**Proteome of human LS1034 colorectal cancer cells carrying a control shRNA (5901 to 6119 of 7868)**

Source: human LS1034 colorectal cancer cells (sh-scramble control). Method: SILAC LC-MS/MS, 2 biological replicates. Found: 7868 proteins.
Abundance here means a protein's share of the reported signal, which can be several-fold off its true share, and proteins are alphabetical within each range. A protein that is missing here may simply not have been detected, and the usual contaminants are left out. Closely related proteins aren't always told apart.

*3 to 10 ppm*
gene name	protein name
AAMDC	Mth938 domain-containing protein
ABCB8	Mitochondrial potassium channel ATP-binding subunit
ACAP2	Arf-GAP with coiled-coil, ANK repeat and PH domain-containing protein 2
ACTL8	Actin-like protein 8
ALKBH8	tRNA (carboxymethyluridine(34)-5-O)-methyltransferase ALKBH8
ALS2	Alsin
AP4S1	AP-4 complex subunit sigma-1
ARHGAP42	Rho GTPase-activating protein 42
ASDURF	ASNSD1 upstream open reading frame protein
ATAD5	ATPase family AAA domain-containing protein 5
ATP2B4	Plasma membrane calcium-transporting ATPase 4
BAG4	BAG family molecular chaperone regulator 4
BCL7C/BCL7B/BCL7A	B-cell CLL/lymphoma 7 protein family member C
BCL9	B-cell CLL/lymphoma 9 protein
BET1L	BET1-like protein
BLOC1S5	Biogenesis of lysosome-related organelles complex 1 subunit 5
BLOC1S6	Biogenesis of lysosome-related organelles complex 1 subunit 6
BPGM	Bisphosphoglycerate mutase
BST2	Bone marrow stromal antigen 2
C18orf21	UPF0711 protein C18orf21
C6orf89	Bombesin receptor-activated protein C6orf89
CAMKMT	Calmodulin-lysine N-methyltransferase
CCDC9B	Coiled-coil domain-containing protein 9B
CCNT2	Cyclin-T2
CD47	Leukocyte surface antigen CD47
CDC7	Cell division cycle 7-related protein kinase
CDK17	Cyclin-dependent kinase 17
CENPM	Centromere protein M
CEP152	Centrosomal protein of 152 kDa
CEP295	Centrosomal protein of 295 kDa
CHML	Rab proteins geranylgeranyltransferase component A 2
CHTF8	Chromosome transmission fidelity protein 8 homolog
CIC	Protein capicua homolog
CLEC16A	Protein CLEC16A
CMPK2	UMP-CMP kinase 2, mitochondrial
COA1	Cytochrome c oxidase assembly factor 1 homolog
COBLL1	Cordon-bleu protein-like 1
COX6A1	Cytochrome c oxidase subunit 6A1, mitochondrial
CRBN	Protein cereblon
CTDSPL	CTD small phosphatase-like protein
CWC25	Pre-mRNA-splicing factor CWC25 homolog
DNA2	DNA replication ATP-dependent helicase/nuclease DNA2
DNAAF2	Protein kintoun
DNAJC16	DnaJ homolog subfamily C member 16
DPH2	2-(3-amino-3-carboxypropyl)histidine synthase subunit 2
DPH5	Diphthine methyl ester synthase
DROSHA	Ribonuclease 3
E4F1	Transcription factor E4F1
ECT2L	Epithelial cell-transforming sequence 2 oncogene-like
EFEMP2	EGF-containing fibulin-like extracellular matrix protein 2
ENOSF1	Mitochondrial enolase superfamily member 1
EPG5	Ectopic P granules protein 5 homolog
ESCO2	N-acetyltransferase ESCO2
FAM133B/FAM133A	Protein FAM133B
FAM185A	Protein FAM185A
FAM199X	Protein FAM199X
FAM204A	Protein FAM204A
FBXO11	F-box only protein 11
FBXO30	F-box only protein 30
FERMT3	Fermitin family homolog 3
FGFR4	Fibroblast growth factor receptor 4
FHL3	Four and a half LIM domains protein 3
FSAF1	40S small subunit processome assembly factor 1
FUNDC1	FUN14 domain-containing protein 1
GCFC2	Intron Large complex component GCFC2
GNB1L	Guanine nucleotide-binding protein subunit beta-like protein 1
GORAB	RAB6-interacting golgin
GPATCH2	G patch domain-containing protein 2
GPR108	Protein GPR108
GRK6	G protein-coupled receptor kinase 6
HEATR5A	HEAT repeat-containing protein 5A
HMGA2	High mobility group protein HMGI-C
HOXC8/HOXB8	Homeobox protein Hox-C8
HSD3B7	3 beta-hydroxysteroid dehydrogenase type 7
IFT22	Intraflagellar transport protein 22 homolog
IFT88	Intraflagellar transport protein 88 homolog
IMPA2	Inositol monophosphatase 2
IMPACT	Protein IMPACT
INPP4A	Inositol polyphosphate-4-phosphatase type I A
ITFG2	KICSTOR complex protein ITFG2
JMJD7	Bifunctional peptidase and (3S)-lysyl hydroxylase JMJD7
KDM4B	Lysine-specific demethylase 4B
KDM8	Bifunctional peptidase and arginyl-hydroxylase JMJD5
KIZ	Centrosomal protein kizuna
LIN9	Protein lin-9 homolog
MAN2A2	Alpha-mannosidase 2x
MAP4K2	Mitogen-activated protein kinase kinase kinase kinase 2
MAPKAPK2	MAP kinase-activated protein kinase 2
MARVELD2	MARVEL domain-containing protein 2
MCUB	Calcium uniporter regulatory subunit MCUb, mitochondrial
MED28	Mediator of RNA polymerase II transcription subunit 28
METTL16	RNA N(6)-adenosine-methyltransferase METTL16
METTL9	Protein-L-histidine N-pros-methyltransferase
MFSD5	Molybdate-anion transporter
MFSD9	Major facilitator superfamily domain-containing protein 9
MID1IP1	Mid1-interacting protein 1
MMAA	Methylmalonic aciduria type A protein, mitochondrial
MMS22L	Protein MMS22-like
MPV17	Mitochondrial inner membrane protein Mpv17
MTERF1	Transcription termination factor 1, mitochondrial
MTF2	Metal-response element-binding transcription factor 2
MTFP1	Mitochondrial fission process protein 1
MTMR10	Myotubularin-related protein 10
MTMR2	Phosphatidylinositol-3,5-bisphosphate 3-phosphatase MTMR2
MTMR3	Phosphatidylinositol-3,5-bisphosphate 3-phosphatase MTMR3
MUL1	Mitochondrial ubiquitin ligase activator of NFKB 1
MVB12B	Multivesicular body subunit 12B
MZT1	Mitotic-spindle organizing protein 1
NAB1	NGFI-A-binding protein 1
NAT14	Probable N-acetyltransferase 14
NCOA3	Nuclear receptor coactivator 3
NDUFAF6	NADH dehydrogenase (ubiquinone) complex I, assembly factor 6
NECTIN1	Nectin-1
NEMP1	Nuclear envelope integral membrane protein 1
NF2	Merlin
NT5C3B	7-methylguanosine phosphate-specific 5'-nucleotidase
OSBPL7	Oxysterol-binding protein-related protein 7
OTUD4	OTU domain-containing protein 4
PAFAH2	Platelet-activating factor acetylhydrolase 2, cytoplasmic
PCMTD2	Protein-L-isoaspartate O-methyltransferase domain-containing protein 2
PCOLCE2	Procollagen C-endopeptidase enhancer 2
PDE8A	High affinity cAMP-specific and IBMX-insensitive 3',5'-cyclic phosphodiesterase 8A
PDSS2	All trans-polyprenyl-diphosphate synthase PDSS2
PDXP	Chronophin
PET117	Protein PET117 homolog, mitochondrial
PFKFB4	6-phosphofructo-2-kinase/fructose-2,6-bisphosphatase 4
PGS1	CDP-diacylglycerol--glycerol-3-phosphate 3-phosphatidyltransferase, mitochondrial
PHETA1	Sesquipedalian-1
PHYKPL	5-phosphohydroxy-L-lysine phospho-lyase
PIAS1	E3 SUMO-protein ligase PIAS1
PIGR	Polymeric immunoglobulin receptor
PIK3CB	Phosphatidylinositol 4,5-bisphosphate 3-kinase catalytic subunit beta isoform
PLA2G4A	Cytosolic phospholipase A2
POFUT2	GDP-fucose protein O-fucosyltransferase 2
POMGNT1	Protein O-linked-mannose beta-1,2-N-acetylglucosaminyltransferase 1
PPCDC	Phosphopantothenoylcysteine decarboxylase
PRDM2	PR domain zinc finger protein 2
PRKAR1B	cAMP-dependent protein kinase type I-beta regulatory subunit
PROSER2	Proline and serine-rich protein 2
PSD3	PH and SEC7 domain-containing protein 3
PTPN14	Tyrosine-protein phosphatase non-receptor type 14
QPCTL	Glutaminyl-peptide cyclotransferase-like protein
R3HCC1	R3H and coiled-coil domain-containing protein 1
RAB24	Ras-related protein Rab-24
RAB3IP	Rab-3A-interacting protein
RBFA	Putative ribosome-binding factor A, mitochondrial
RCOR3	REST corepressor 3
RECQL4	ATP-dependent DNA helicase Q4
RERE	Arginine-glutamic acid dipeptide repeats protein
RHBDF2	Inactive rhomboid protein 2
RIOK3	Serine/threonine-protein kinase RIO3
RNF13	E3 ubiquitin-protein ligase RNF13
RRP36	Ribosomal RNA processing protein 36 homolog
RXRB	Retinoic acid receptor RXR-beta
SAMD1	Sterile alpha motif domain-containing protein 1
SCAI	Protein SCAI
SCAPER	S phase cyclin A-associated protein in the endoplasmic reticulum
SCPEP1	Retinoid-inducible serine carboxypeptidase
SEMA3A	Semaphorin-3A
SERINC1	Serine incorporator 1
SERPINB9	Serpin B9
SERPINE1	Plasminogen activator inhibitor 1
SGF29	SAGA-associated factor 29
SKP2	S-phase kinase-associated protein 2
SLC11A2	Natural resistance-associated macrophage protein 2
SLC12A9	Solute carrier family 12 member 9
SLC19A1	Reduced folate transporter
SLC25A32	Solute carrier family 25 member 32
SLCO2B1	Solute carrier organic anion transporter family member 2B1
SMG6	Telomerase-binding protein EST1A
SNX7	Sorting nexin-7
SP110	Sp110 nuclear body protein
SPAST	Spastin
ST7	Suppressor of tumorigenicity 7 protein
STARD3NL	STARD3 N-terminal-like protein
STEAP1	STEAP1 protein
SYDE2	Rho GTPase-activating protein SYDE2
SYTL4	Synaptotagmin-like protein 4
TBCK	TBC domain-containing protein kinase-like protein
TCF3	Transcription factor E2-alpha
TEX2	Testis-expressed protein 2
THTPA	Thiamine-triphosphatase
TIMP3	Metalloproteinase inhibitor 3
TLE5	TLE family member 5
TMEM208	Transmembrane protein 208
TNFAIP8	Tumor necrosis factor alpha-induced protein 8
TOR4A	Torsin-4A
TRIR	Telomerase RNA component interacting RNase
TRIT1	tRNA dimethylallyltransferase
TRNAU1AP	tRNA selenocysteine 1-associated protein 1
TSKU	Tsukushi
TSPAN14	Tetraspanin-14
TTC31	Tetratricopeptide repeat protein 31
TTPAL	Alpha-tocopherol transfer protein-like
TUT1	Speckle targeted PIP5K1A-regulated poly(A) polymerase
TXNDC11	Thioredoxin domain-containing protein 11
TYW5	tRNA wybutosine-synthesizing protein 5
UBE2J2	Ubiquitin-conjugating enzyme E2 J2
UPRT	Uracil phosphoribosyltransferase homolog
USP53	Ubiquitin carboxyl-terminal hydrolase 53
VILL	Villin-like protein
VPS26C	Vacuolar protein sorting-associated protein 26C
WDR91	WD repeat-containing protein 91
WWC1	Protein KIBRA
YIF1B	Protein YIF1B
YY1AP1	YY1-associated protein 1
ZCCHC7	Zinc finger CCHC domain-containing protein 7
ZCRB1	Zinc finger CCHC-type and RNA-binding motif-containing protein 1
ZFAND1	AN1-type zinc finger protein 1
ZFAND5	AN1-type zinc finger protein 5
ZFHX3	Zinc finger homeobox protein 3
ZMYM4	Zinc finger MYM-type protein 4
ZNF131	Zinc finger protein 131
ZNF217	Zinc finger protein 217
ZNF280D	Zinc finger protein 280D
ZNF292	Zinc finger protein 292
ZNF385A	Zinc finger protein 385A
ZNF646	Zinc finger protein 646
ZYG11B	Protein zyg-11 homolog B